HSPA8 Heat shock cognate 71 kDa protein(predicted), Macaca fascicularis

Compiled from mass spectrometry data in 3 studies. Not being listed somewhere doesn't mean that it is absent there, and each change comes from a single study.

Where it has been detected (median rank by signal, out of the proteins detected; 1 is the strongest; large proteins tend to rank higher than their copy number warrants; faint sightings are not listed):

liver | rank 150 of 4300 (1 study)
cerebrospinal fluid | rank 320 of 640 (1 study)
sperm | rank 570 of 1500 (1 study)